Escherichia coli zipA – Cell division protein ZipA [P77173]

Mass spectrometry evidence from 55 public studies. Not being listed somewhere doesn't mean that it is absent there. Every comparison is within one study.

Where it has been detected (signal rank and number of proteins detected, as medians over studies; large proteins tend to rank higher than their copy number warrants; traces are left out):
- cultured cells (Escherichia coli with Piromyces finnis); no. 580 of 1600 (1 study)
- biofilm; no. 870 of 2100 (2 studies, 580 to 1200)
- cultured cells; no. 860 of 1900 (46 studies, middle half 680 to 1100)
- cultured cells (Escherichia coli with Escherichia phage hildybeyeler); no. 1100 of 2400 (1 study)
- cultured cells (Escherichia coli with Escherichia virus T7); no. 1600 of 2700 (1 study)
- biofilm (Proteus mirabilis with Escherichia coli); no. 2300 of 5300 (1 study)
- biofilm (Proteus mirabilis with Escherichia coli with Enterococcus faecalis); no. 2400 of 5700 (1 study)

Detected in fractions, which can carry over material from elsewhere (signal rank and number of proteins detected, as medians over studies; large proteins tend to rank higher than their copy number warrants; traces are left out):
- cultured cells, 40S particles; no. 210 of 1000 (1 study)
- cultured cells, 30S ribosomal particles; no. 210 of 1000 (1 study)
- cultured cells, 50S ribosomal particles; no. 210 of 860 (1 study)
- cultured cells, membrane vesicles, gradient fraction 4; no. 360 of 2000 (1 study)
- cultured cells, 20S particles; no. 280 of 1100 (1 study)
- cultured cells, Tris/Triton X-100-soluble fraction; no. 240 of 820 (1 study)
- cultured cells, membrane vesicles, gradient fraction 5; no. 380 of 2000 (1 study)
- cultured cells, membranes; no. 360 of 1600 (2 studies, 150 to 570)
- cultured cells, membrane vesicles, gradient fraction 10; no. 300 of 1100 (1 study)
- cultured cells, membrane vesicles, gradient fraction 3; no. 390 of 1600 (1 study)
- cultured cells, membrane vesicles, gradient fraction 6; no. 490 of 2000 (1 study)

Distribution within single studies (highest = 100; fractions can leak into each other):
- fractions of cultured cells: membrane vesicles, gradient fraction 4 100, membrane vesicles, gradient fraction 5 85, membrane vesicles, gradient fraction 3 83, membrane vesicles, gradient fraction 6 64, down to membrane vesicles, gradient fraction 8 35
- fractions of cultured cells: Tris/Triton X-100-soluble fraction 100, Tris/SDS-soluble fraction 13

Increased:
- nitroxoline-resistant mutant M10 vs wild type, in Escherichia coli ATCC 25922 grown to early stationary phase in Mueller-Hinton broth: 1.5× (n=4)

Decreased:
- 90 min outgrowth vs stationary phase (0 min), in Escherichia coli K-12 cells growing in LB: 3.1× (n=2)

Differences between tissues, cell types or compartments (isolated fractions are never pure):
- Tris/Triton X-100-soluble fraction vs Tris-soluble fraction, in Escherichia coli K-12 MG1655 cells grown in LB to early stationary phase: quantified only in Triton-soluble (n=3)